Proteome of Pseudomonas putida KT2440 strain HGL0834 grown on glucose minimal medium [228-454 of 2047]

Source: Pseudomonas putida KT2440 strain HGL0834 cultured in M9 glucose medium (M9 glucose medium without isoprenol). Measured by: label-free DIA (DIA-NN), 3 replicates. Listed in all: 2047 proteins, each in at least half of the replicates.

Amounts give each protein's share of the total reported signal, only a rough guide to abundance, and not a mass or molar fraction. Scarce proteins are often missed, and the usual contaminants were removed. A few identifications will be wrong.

| Rank | Gene | Description | Share (%) |
| --- | --- | --- | --- |
| 228 | grpE | Protein GrpE | 0.11 |
| 229 | metG | Methionine--tRNA ligase | 0.11 |
| 230 | glcB | Malate synthase G | 0.11 |
| 231 | oprI | Major outer membrane lipoprotein | 0.11 |
| 232 | arcC | Carbamate kinase | 0.11 |
| 233 | cynT | Carbonic anhydrase | 0.11 |
| 234 | tpx | Thiol peroxidase | 0.1 |
| 235 | nuoF | NADH-quinone oxidoreductase subunit F | 0.1 |
| 236 | serS | Serine--tRNA ligase | 0.1 |
| 237 | ppiB | Peptidyl-prolyl cis-trans isomerase | 0.1 |
| 238 | PP_3781 | Oxygen-independent Coproporphyrinogen III oxidase family protein | 0.1 |
| 239 | petC | Ubiquinol--cytochrome c reductase, cytochrome c1 | 0.1 |
| 240 | accD | Acetyl-coenzyme A carboxylase carboxyl transferase subunit beta | 0.1 |
| 241 | thrS | Threonine--tRNA ligase | 0.1 |
| 242 | hfq | RNA-binding protein Hfq | 0.1 |
| 243 | mqo1 | Probable malate:quinone oxidoreductase 1 | 0.1 |
| 244 | thiC | Phosphomethylpyrimidine synthase | 0.1 |
| 245 | rpmB | Large ribosomal subunit protein bL28 | 0.1 |
| 246 | rpsN | Small ribosomal subunit protein uS14 | 0.098 |
| 247 | ccoO-I | Cytochrome c oxidase subunit, cbb3-type | 0.098 |
| 248 | PP_3662 | AMP nucleosidase | 0.098 |
| 249 | tufA | Elongation factor Tu-A | 0.097 |
| 250 | ppiC-II | Peptidyl-prolyl cis-trans isomerase C (Rotamase C) | 0.097 |
| 251 | tolB | Tol-Pal system protein TolB | 0.096 |
| 252 | PP_3785 | Uncharacterized protein | 0.096 |
| 253 | argD | Acetylornithine aminotransferase | 0.096 |
| 254 | trx-2 |  | 0.095 |
| 255 | PP_1325 | Lipoprotein | 0.095 |
| 256 | argC1 | N-acetyl-gamma-glutamyl-phosphate reductase 1 | 0.095 |
| 257 | PP_2187 | Universal stress protein family | 0.095 |
| 258 | frr | Ribosome-recycling factor | 0.094 |
| 259 | vacB |  | 0.094 |
| 260 | PP_2310 | Methyl-accepting chemotaxis transducer | 0.094 |
| 261 | cysK | Cysteine synthase | 0.093 |
| 262 | leuB | 3-isopropylmalate dehydrogenase | 0.093 |
| 263 | murA | UDP-N-acetylglucosamine 1-carboxyvinyltransferase | 0.092 |
| 264 | aspC |  | 0.092 |
| 265 | ftsH | ATP-dependent zinc metalloprotease FtsH | 0.091 |
| 266 | pgm | Phosphoglucomutase | 0.091 |
| 267 | qor-I | NADPH:quinone reductase | 0.091 |
| 268 | PP_3691 | DNA helicase-related protein | 0.09 |
| 269 | prs | Ribose-phosphate pyrophosphokinase | 0.09 |
| 270 | dacA | serine-type D-Ala-D-Ala carboxypeptidase | 0.09 |
| 271 | acnA |  | 0.089 |
| 272 | PP_5392 | Beta-propeller fold lactonase family protein | 0.089 |
| 273 | PP_1238 | Lipoprotein | 0.089 |
| 274 | gltD | Glutamate synthase (NADPH) beta subunit | 0.089 |
| 275 | pyrC | Dihydroorotase | 0.088 |
| 276 | ftsA | Cell division protein FtsA | 0.088 |
| 277 | fabV | Enoyl-[acyl-carrier-protein] reductase [NADH] | 0.088 |
| 278 | rpsT | Small ribosomal subunit protein bS20 | 0.088 |
| 279 | secD | Protein translocase subunit SecD | 0.088 |
| 280 | hflC | Protein HflC | 0.087 |
| 281 | yihS | Aldose-ketose isomerase | 0.086 |
| 282 | bamB | Outer membrane protein assembly factor BamB | 0.086 |
| 283 | bamA | Outer membrane protein assembly factor BamA | 0.085 |
| 284 | dapA | 4-hydroxy-tetrahydrodipicolinate synthase | 0.085 |
| 285 | infC | Translation initiation factor IF-3 | 0.085 |
| 286 | PP_4981 | UPF0312 protein PP_4981 | 0.084 |
| 287 | hisD | Histidinol dehydrogenase | 0.084 |
| 288 | purM | Phosphoribosylformylglycinamidine cyclo-ligase | 0.084 |
| 289 | rpmC | Large ribosomal subunit protein uL29 | 0.084 |
| 290 | PP_2928 | Saccharopine dehydrogenase | 0.083 |
| 291 | rpsP | Small ribosomal subunit protein bS16 | 0.083 |
| 292 | PP_3383 | Gluconate 2-dehydrogenase flavoprotein subunit | 0.083 |
| 293 | rpoS | RNA polymerase sigma factor RpoS | 0.083 |
| 294 | PP_0235 | Peroxidase | 0.082 |
| 295 | rplV | Large ribosomal subunit protein uL22 | 0.082 |
| 296 | hom | Homoserine dehydrogenase | 0.082 |
| 297 | hflK | Protein HflK | 0.082 |
| 298 | fur | Ferric uptake regulation protein | 0.081 |
| 299 | ompH |  | 0.081 |
| 300 | der | GTPase Der | 0.08 |
| 301 | PP_2006 | Protein OrfX2/OrfX3/P47 domain-containing protein | 0.08 |
| 302 | nusG | Transcription termination/antitermination protein NusG | 0.08 |
| 303 | PP_3787 | Beta-ketoacyl-[acyl-carrier-protein] synthase III N-terminal domain-containing protein | 0.08 |
| 304 | argB | Acetylglutamate kinase | 0.08 |
| 305 | ribH | 6,7-dimethyl-8-ribityllumazine synthase | 0.079 |
| 306 | purF | Amidophosphoribosyltransferase | 0.079 |
| 307 | iscS | Cysteine desulfurase IscS | 0.079 |
| 308 | gdhA | Glutamate dehydrogenase | 0.079 |
| 309 | aldB-II | Aldehyde dehydrogenase | 0.079 |
| 310 | asd | Aspartate-semialdehyde dehydrogenase | 0.078 |
| 311 | fabB | 3-oxoacyl-[acyl-carrier-protein] synthase 1 | 0.078 |
| 312 | rhlE | ATP-dependent RNA helicase RhlE | 0.078 |
| 313 | leuC | 3-isopropylmalate dehydratase large subunit | 0.078 |
| 314 | davT | 5-aminovalerate aminotransferase DavT | 0.077 |
| 315 | dapF | Diaminopimelate epimerase | 0.076 |
| 316 | aroA | 3-phosphoshikimate 1-carboxyvinyltransferase | 0.076 |
| 317 | artJ | L-arginine ABC transporter-periplasmic binding subunit | 0.076 |
| 318 | purD | Phosphoribosylamine--glycine ligase | 0.076 |
| 319 | dapB | 4-hydroxy-tetrahydrodipicolinate reductase | 0.076 |
| 320 | serB | Phosphoserine phosphatase | 0.076 |
| 321 | cobW | Protein CobW | 0.076 |
| 322 | ppa | Inorganic pyrophosphatase | 0.075 |
| 323 | carA | Carbamoyl phosphate synthase small chain | 0.075 |
| 324 | gltX | Glutamate--tRNA ligase | 0.075 |
| 325 | PP_0913 | Imelysin-like domain-containing protein | 0.075 |
| 326 | pyrB | Aspartate carbamoyltransferase catalytic subunit | 0.074 |
| 327 | PP_3904 | Uncharacterized protein | 0.074 |
| 328 | argT | Lysine / arginine / ornithine ABC transporter-periplasmic binding protein | 0.074 |
| 329 | accB | Biotin carboxyl carrier protein of acetyl-CoA carboxylase | 0.074 |
| 330 | ttgB | Probable efflux pump membrane transporter TtgB | 0.074 |
| 331 | PP_1776 | Alginate biosynthesis protein AlgA | 0.073 |
| 332 | glnE | Bifunctional glutamine synthetase adenylyltransferase/adenylyl-removing enzyme | 0.073 |
| 333 | rmlA |  | 0.073 |
| 334 | mqo2 | Probable malate:quinone oxidoreductase 2 | 0.073 |
| 335 | mreB | Cell shape-determining protein MreB | 0.072 |
| 336 | leuD | 3-isopropylmalate dehydratase small subunit | 0.072 |
| 337 | PP_2036 | 4-hydroxy-tetrahydrodipicolinate synthase | 0.071 |
| 338 | rmlB |  | 0.071 |
| 339 | tyrS | Tyrosine--tRNA ligase | 0.071 |
| 340 | purT | Formate-dependent phosphoribosylglycinamide formyltransferase | 0.071 |
| 341 | putA | Bifunctional protein PutA | 0.07 |
| 342 | ppk | Polyphosphate kinase | 0.07 |
| 343 | amn | AMP nucleosidase | 0.07 |
| 344 | katA | Catalase | 0.069 |
| 345 | pmbA | Regulatory protease | 0.069 |
| 346 | clpP | ATP-dependent Clp protease proteolytic subunit | 0.069 |
| 347 | nrdB | Ribonucleoside-diphosphate reductase subunit beta | 0.069 |
| 348 | galU | UTP--glucose-1-phosphate uridylyltransferase | 0.069 |
| 349 | PP_1780 | Mannosyltransferase | 0.069 |
| 350 | glnS | Glutamine--tRNA ligase | 0.068 |
| 351 | minD | Septum site-determining protein MinD | 0.068 |
| 352 | surA | Chaperone SurA | 0.068 |
| 353 | dapD | 2,3,4,5-tetrahydropyridine-2,6-dicarboxylate N-succinyltransferase | 0.068 |
| 354 | murE | UDP-N-acetylmuramoyl-L-alanyl-D-glutamate--2,6-diaminopimelate ligase | 0.068 |
| 355 | phaA | Poly(3-hydroxyalkanoate) polymerase 1 | 0.068 |
| 356 | PP_1726 | ABC transporter, periplasmic binding protein | 0.067 |
| 357 | PP_1291 | PhoH family protein | 0.067 |
| 358 | ppnP | Pyrimidine/purine nucleoside phosphorylase | 0.067 |
| 359 | aroF-I | Phospho-2-dehydro-3-deoxyheptonate aldolase | 0.067 |
| 360 | metY |  | 0.067 |
| 361 | gcvT-I | aminomethyltransferase | 0.067 |
| 362 | accA | Acetyl-coenzyme A carboxylase carboxyl transferase subunit alpha | 0.067 |
| 363 | sseA | 3-mercaptopyruvate sulfurtransferase | 0.066 |
| 364 | hisS | Histidine--tRNA ligase | 0.066 |
| 365 | PP_1787 | Tetratricopeptide repeat protein | 0.066 |
| 366 | cheW |  | 0.066 |
| 367 | cysD | Sulfate adenylyltransferase subunit 2 | 0.066 |
| 368 | coaD | Phosphopantetheine adenylyltransferase | 0.066 |
| 369 | fbp | Fructose-1,6-bisphosphatase class 1 | 0.066 |
| 370 | trpA | Tryptophan synthase alpha chain | 0.066 |
| 371 | cbpA | Curved DNA-binding protein | 0.065 |
| 372 | lon-1 |  | 0.065 |
| 373 | secB | Protein-export protein SecB | 0.065 |
| 374 | atpH | ATP synthase subunit delta | 0.065 |
| 375 | rdgC | Recombination-associated protein RdgC | 0.065 |
| 376 | fleQ | Transcriptional regulator FleQ | 0.065 |
| 377 | zipA | Cell division protein ZipA | 0.065 |
| 378 | glmU | Bifunctional protein GlmU | 0.065 |
| 379 | gatB | Aspartyl/glutamyl-tRNA(Asn/Gln) amidotransferase subunit B | 0.064 |
| 380 | rpsO | Small ribosomal subunit protein uS15 | 0.064 |
| 381 | bfr-I | Bacterioferritin | 0.064 |
| 382 | petA | Ubiquinol-cytochrome c reductase iron-sulfur subunit | 0.064 |
| 383 | PP_0018 | TIGR04255 family protein | 0.063 |
| 384 | glgP | Alpha-1,4 glucan phosphorylase | 0.063 |
| 385 | PP_4684 | Aminoglycoside phosphotransferase domain-containing protein | 0.063 |
| 386 | proA | Gamma-glutamyl phosphate reductase | 0.063 |
| 387 | suhB | Inositol-1-monophosphatase | 0.063 |
| 388 | trpS | Tryptophan--tRNA ligase | 0.062 |
| 389 | cheA | Chemotaxis protein CheA | 0.062 |
| 390 | PP_5024 | Amino acid ABC transporter, periplasmic amino acid-binding protein | 0.061 |
| 391 | frmA | S-(hydroxymethyl)glutathione dehydrogenase | 0.061 |
| 392 | PP_2292 | Uncharacterized protein | 0.061 |
| 393 | tal | Transaldolase | 0.06 |
| 394 | cysS | Cysteine--tRNA ligase | 0.06 |
| 395 | PP_4178 | Dienelactone hydrolase family protein | 0.06 |
| 396 | rapA | RNA polymerase-associated protein RapA | 0.06 |
| 397 | purC | Phosphoribosylaminoimidazole-succinocarboxamide synthase | 0.06 |
| 398 | rpmF | Large ribosomal subunit protein bL32 | 0.06 |
| 399 | gatA | Glutamyl-tRNA(Gln) amidotransferase subunit A | 0.059 |
| 400 | PP_1246 | Uncharacterized protein | 0.059 |
| 401 | tas | Protein tas | 0.059 |
| 402 | relA | GTP pyrophosphokinase | 0.058 |
| 403 | PP_3382 | Gluconate 2-dehydrogenase cytochrome c subunit | 0.058 |
| 404 | glnK | Activator of NRII(GlnL/NtrB) phosphatase | 0.058 |
| 405 | ispG | 4-hydroxy-3-methylbut-2-en-1-yl diphosphate synthase (flavodoxin) | 0.058 |
| 406 | PP_2304 | Periplasmic chaperone PpiD | 0.057 |
| 407 | glgX | Glycogen debranching enzyme | 0.057 |
| 408 | recA | Protein RecA | 0.057 |
| 409 | rpmA | Large ribosomal subunit protein bL27 | 0.057 |
| 410 | serC | Phosphoserine aminotransferase | 0.057 |
| 411 | hemY |  | 0.057 |
| 412 | yhiI | Translation-related protein | 0.056 |
| 413 | upp | Uracil phosphoribosyltransferase | 0.056 |
| 414 | fumC | Fumarate hydratase class II | 0.056 |
| 415 | acnA-II | aconitate hydratase | 0.056 |
| 416 | ggt | Glutathione hydrolase proenzyme | 0.056 |
| 417 | gcvP1 | Glycine dehydrogenase (decarboxylating) 1 | 0.056 |
| 418 | alaC | Aminotransferase | 0.056 |
| 419 | lpxC | UDP-3-O-acyl-N-acetylglucosamine deacetylase | 0.056 |
| 420 | PP_3611 | Uncharacterized protein | 0.055 |
| 421 | ptxS | HTH-type transcriptional regulator PtxS | 0.055 |
| 422 | PP_0806 | Surface adhesion protein | 0.055 |
| 423 | PP_4944 | Carbamoyltransferase | 0.055 |
| 424 | bktB | Beta-ketothiolase BktB | 0.055 |
| 425 | dksA | RNA polymerase-binding transcription factor DksA | 0.055 |
| 426 | ilvN |  | 0.055 |
| 427 | PP_0368 | 3-methylmercaptopropionyl-CoA dehydrogenase | 0.055 |
| 428 | cysH | Adenosine 5'-phosphosulfate reductase | 0.055 |
| 429 | PP_0753 | Lipoprotein | 0.055 |
| 430 | potG |  | 0.055 |
| 431 | fimV | Motility protein fimV | 0.055 |
| 432 | PP_3761 | histidine kinase | 0.055 |
| 433 | PP_2217 | enoyl-CoA hydratase | 0.055 |
| 434 | PP_4203 | Electron transfer flavoprotein-ubiquinone oxidoreductase | 0.054 |
| 435 | spuE | Spermidine/putrescine ABC transporter-periplasmic subunit | 0.054 |
| 436 | lptE | LPS-assembly lipoprotein LptE | 0.054 |
| 437 | PP_3145 | DUF3313 domain-containing protein | 0.053 |
| 438 | secY | Protein translocase subunit SecY | 0.053 |
| 439 | PP_0998 | DUF5064 domain-containing protein | 0.052 |
| 440 | trpE | Anthranilate synthase component 1 | 0.052 |
| 441 | chrR | Quinone reductase | 0.052 |
| 442 | PP_2084 | Putative 4-hydroxy-4-methyl-2-oxoglutarate aldolase | 0.052 |
| 443 | trpC | Indole-3-glycerol phosphate synthase | 0.052 |
| 444 | sbp-I | Sulfate ABC transporter | 0.052 |
| 445 | topA | DNA topoisomerase 1 | 0.052 |
| 446 | glyQ | Glycine--tRNA ligase alpha subunit | 0.052 |
| 447 | ppx | Exopolyphosphatase | 0.052 |
| 448 | PP_0287 | AsmA domain-containing protein | 0.052 |
| 449 | PP_1752 | Polyphosphate kinase-2-related domain-containing protein | 0.051 |
| 450 | glk | Glucokinase | 0.051 |
| 451 | fklB-II | Peptidyl-prolyl cis-trans isomerase | 0.051 |
| 452 | aspA | Aspartate ammonia-lyase | 0.051 |
| 453 | PP_5232 | Transcriptional regulator SutA RNAP-binding domain-containing protein | 0.051 |
| 454 | hisA | 1-(5-phosphoribosyl)-5-[(5-phosphoribosylamino)methylideneamino] imidazole-4-carboxamide isomerase | 0.051 |